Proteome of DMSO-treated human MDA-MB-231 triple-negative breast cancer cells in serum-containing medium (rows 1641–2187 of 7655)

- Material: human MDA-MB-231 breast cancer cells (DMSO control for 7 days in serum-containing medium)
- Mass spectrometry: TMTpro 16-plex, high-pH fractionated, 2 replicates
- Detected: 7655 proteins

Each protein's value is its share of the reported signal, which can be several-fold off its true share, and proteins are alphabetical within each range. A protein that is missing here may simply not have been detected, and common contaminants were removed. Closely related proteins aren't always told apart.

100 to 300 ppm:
- AARSD1
- AATF
- ACTR10
- ADAM10
- AGFG1
- AGK
- AHCYL1
- AK1
- AKAP11
- AKAP13
- ALDH16A1
- ALDH6A1
- ANAPC7
- ANKHD1
- ANKLE2
- ANKRD17
- ANXA11
- AP1M1
- APAF1
- APLP2
- APP
- APRT
- AQR
- ARFGAP2
- ARFGEF2
- ARFIP1
- ARHGAP1
- ARHGAP12
- ARHGAP17
- ARHGAP5
- ARHGEF7
- ARID4B
- ARMT1
- ARPC5L
- ATM
- ATP2B1
- ATP5PB
- ATP6V1E1
- AUP1
- AURKA
- AXL
- BABAM1
- BAZ1A
- BCAP29
- BCAR3
- BTF3L4
- BUD31
- C9orf78
- CAMSAP2
- CAPZA1
- CAVIN2
- CAVIN3
- CBX1
- CCDC50
- CCDC88A
- CCNB1
- CD151
- CD59
- CD63
- CD74
- CDC20
- CDC23
- CDK12
- CDK5RAP3
- CDKN2AIP
- CGGBP1
- CHD8
- CHMP1A
- CHMP2A
- CHMP2B
- CHP1
- CIRBP
- CLASP1
- CLGN
- CMAS
- CMBL
- CNOT10
- CNOT2
- CNOT3
- COA7
- COG1
- COG2
- COG4
- CORO7
- COX4I1
- COX5A
- COX6B1
- CPOX
- CPSF2
- CPSF3
- CPSF7
- CPT2
- CRIM1
- CRKL
- CRYBG1
- CSK
- CTCF
- CTNNB1
- CTNNBL1
- CTSC
- CTTNBP2NL
- CUL4A
- CUTA
- CWC15
- CYB5R3
- CYFIP1
- CZIB
- DARS2
- DBI
- DBT
- DCAF1
- DCK
- DCUN1D1
- DDX20
- DDX39A
- DDX41
- DDX47
- DDX56
- DECR1
- DENR
- DFFA
- DHCR7
- DHPS
- DHX38
- DHX8
- DICER1
- DNAAF5
- DOCK1
- DOCK5
- DPP9
- DSG2
- DTD1
- ECI2
- EDC3
- EED
- EFL1
- EHBP1
- EHBP1L1
- EIF2B2
- EIF2B5
- EIF2D
- EIF4A2
- ELMO2
- ELOA
- ELOB
- EMG1
- EML2
- ENAH
- ENOPH1
- ENY2
- ERCC3
- ERCC6L
- ERP44
- ESD
- ETFA
- ETFB
- EXOC4
- EXOC8
- EXOSC6
- EXOSC7
- EXOSC8
- F3
- FAM107B
- FAM114A1
- FAT1
- FCHO2
- FIP1L1
- FMR1
- FNBP1
- FNDC3B
- FTO
- GALE
- GALNT7
- GAR1
- GCC2
- GET3
- GLMN
- GMFB
- GNAS
- GNL3L
- GOLGA5
- GOLIM4
- GOLPH3
- GPATCH8
- GPHN
- GPKOW
- GRHPR
- GRIPAP1
- GRN
- GSDME
- GSR
- GSTK1
- GSTM3
- GTF3C4
- H2AZ2
- H2BC20P
- HACD3
- HAT1
- HDGFL2
- HMGN4
- HOOK3
- HSPB1
- HTT
- IDH3B
- IGF2BP2
- IKBKG
- ILKAP
- INTS1
- INTS3
- IRF2BP1
- IST1
- ITGAV
- ITPRID2
- ITSN2
- IWS1
- JPT1
- KDM2A
- KIF13B
- KIF15
- KIF2A
- KPNA3
- KYAT3
- L1CAM
- LAMB2
- LAMC1
- LAMP1
- LARP7
- LARS2
- LAS1L
- LEMD2
- LEMD3
- LENG8
- LGALS3
- LGALS3BP
- LGALS8
- LMAN2
- LNPEP
- LRP1
- LRPAP1
- LSM14B
- LSM2
- LSM6
- LSM7
- LSS
- LUC7L
- LYPLA2
- LZTFL1
- MAD2L1
- MANF
- MAP1S
- MAP2K1
- MAPK1
- MARK2
- MAVS
- MBD3
- MBOAT7
- MED1
- MED17
- MESD
- MICAL2
- MKRN2
- MON2
- MORC2
- MORF4L1
- MORF4L2
- MRI1
- MRPL1
- MRPL37
- MRPL58
- MRPS31
- MRPS9
- MTPAP
- MYL12B
- MYO1E
- NAE1
- NBAS
- NCDN
- NCLN
- NCOA5
- NDUFA4
- NDUFS2
- NDUFV1
- NELFA
- NELFE
- NEXN
- NFKB1
- NFKB2
- NFXL1
- NHERF2
- NLE1
- NLN
- NMD3
- NOL10
- NOL7
- NOL8
- NOP16
- NPC2
- NR3C1
- NRP1
- NSA2
- NSRP1
- NUCB2
- NUP35
- NUP37
- NUP54
- NXF1
- OCIAD2
- OCRL
- OGFOD1
- OGFR
- OPTN
- ORC3
- OS9
- OTUD4
- PABPN1
- PACSIN2
- PAFAH1B3
- PALS2
- PAPSS1
- PATL1
- PBRM1
- PCID2
- PCYOX1
- PCYT1A
- PDCD10
- PDCL3
- PDHB
- PDHX
- PDPR
- PDXDC1
- PEA15
- PEPD
- PEX14
- PFKL
- PGRMC1
- PGRMC2
- PHLDA1
- PIGT
- PIN4
- PLEKHA5
- PLOD2
- PLOD3
- PLS1
- PM20D2
- PMPCA
- PMPCB
- PODXL
- POFUT1
- POGLUT3
- POLD2
- POLR1B
- POR
- PPAT
- PPFIA1
- PPFIBP1
- PPHLN1
- PPIE
- PPIG
- PPIL1
- PPIL4
- PPP1R8
- PPP1R9B
- PPP2R2A
- PPP4R1
- PPP4R3A
- PPT1
- PRCC
- PRKCD
- PRMT3
- PRPF38B
- PSMB3
- PSMB4
- PTCD3
- PUM1
- PXDN
- PYCR2
- QNG1
- QRICH1
- RAB13
- RAB1A
- RAB35
- RAB5A
- RABGAP1
- RAD18
- RAD23A
- RANBP3
- RAP1B
- RASA1
- RAVER1
- RBBP4
- RBBP5
- RBBP7
- RBM12B
- RBM34
- RBM8A
- RBPJ
- RCN2
- RECQL
- REEP5
- RELA
- REXO2
- REXO4
- RFC3
- RFTN1
- RGS10
- RHOA
- RNASEH2B
- RNF114
- RNF213
- RNF214
- RPA2
- RPL37A
- RPL38
- RPRD1B
- RPS15
- RPS21
- RPS27
- RSF1
- SACS
- SAMD9
- SAMM50
- SAP30BP
- SCAF1
- SCAF4
- SCAMP3
- SCYL1
- SCYL2
- SEC23B
- SEC61A1
- SEH1L
- SEMA7A
- SETD3
- SF3A2
- SHTN1
- SLC25A13
- SLC25A22
- SLC2A1
- SMAP1
- SMARCD2
- SMC6
- SNAP23
- SNRPC
- SNRPD3
- SNX3
- SNX5
- SP100
- SPAG1
- SPAG5
- SPECC1
- SRBD1
- SREK1
- SRFBP1
- SRI
- SRM
- SRP9
- SRSF10
- SRSF11
- SSBP1
- SSR1
- STAM
- STAM2
- STX7
- STXBP2
- SUGP2
- SUPV3L1
- SURF6
- SYNRG
- TAX1BP1
- TBC1D13
- TBC1D15
- TBCC
- TECR
- TERF2
- TERF2IP
- TFIP11
- THOC3
- THOC5
- THYN1
- TIMM50
- TIPRL
- TK1
- TM9SF3
- TMA16
- TMED2
- TMEM214
- TMEM33
- TMEM43
- TMTC3
- TMX3
- TNPO2
- TNS3
- TOE1
- TPD52
- TRAPPC8
- TRIM33
- TRIO
- TRIP4
- TRMT5
- TSNAX
- TTC27
- TTLL12
- TUBA1C
- TUBB4B
- TUBG1
- TUBGCP2
- TXLNG
- TXNDC12
- TXNDC17
- UBA3
- UBA52
- UBASH3B
- UBE2I
- UBE3C
- UBL5
- UBR2
- UBXN7
- UCHL3
- UNC13D
- UPF2
- URB1
- URB2
- USP19
- USP36
- USP47
- USP48
- USP8
- UTP18
- UTP25
- UTP6
- VAT1
- VCPIP1
- VPS25
- VPS45
- WASF2
- WBP11
- WDR33
- WDR48
- WDR5
- WDR75
- WDR77
- WFS1
- XRCC4
- YTHDC2
- ZC3H7A
- ZMYM4
- ZNFX1
- ZW10